# BGAL12 – Beta-galactosidase 12 in Arabidopsis thaliana

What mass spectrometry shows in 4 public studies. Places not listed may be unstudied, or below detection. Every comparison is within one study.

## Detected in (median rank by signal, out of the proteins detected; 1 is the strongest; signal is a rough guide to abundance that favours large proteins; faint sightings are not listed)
* seedling  rank 3500 of 6200 (2 studies, 3000 to 4100)

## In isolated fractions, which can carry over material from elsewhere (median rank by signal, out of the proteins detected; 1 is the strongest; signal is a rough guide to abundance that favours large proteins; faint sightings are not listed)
* leaf apoplast, apoplastic fluid  rank 440 of 1800 (1 study)
* leaf apoplast, apoplastic fluid (Arabidopsis thaliana with Albugo laibachii)  rank 470 of 2000 (1 study)
* leaf apoplast, apoplastic fluid (Arabidopsis thaliana with Albugo candida)  rank 600 of 2000 (1 study)

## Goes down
* apoplastic cell wall-associated proteins extracted with CaCl2 from rosettes of Arabidopsis thaliana accession Col-0 | cold acclimation vs non-acclimated | 2.3x (n=4)
* apoplastic cell wall-associated proteins extracted with CaCl2 from rosettes of Arabidopsis thaliana accession N14 | cold acclimation vs non-acclimated | 1.7x (n=4)